# Iron-sulfur cluster assembly 1 homolog, mitochondrial (ISCA1), Bos taurus [Q3SZG8]

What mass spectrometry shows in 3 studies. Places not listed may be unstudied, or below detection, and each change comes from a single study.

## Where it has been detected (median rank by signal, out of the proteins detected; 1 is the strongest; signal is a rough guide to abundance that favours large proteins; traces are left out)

  myoblasts  rank 3100 of 4800 (1 study)
  kidney  rank 3300 of 5200 (1 study)

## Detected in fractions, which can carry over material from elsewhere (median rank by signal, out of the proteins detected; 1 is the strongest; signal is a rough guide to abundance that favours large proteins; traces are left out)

  heart, mitochondria  rank 640 of 3500 (1 study)

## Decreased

  conventional differentiation medium vs undifferentiated myoblasts in myoblast medium — primary bovine myoblast lines derived from skeletal muscle and expanded in culture — 1.7x (n=2)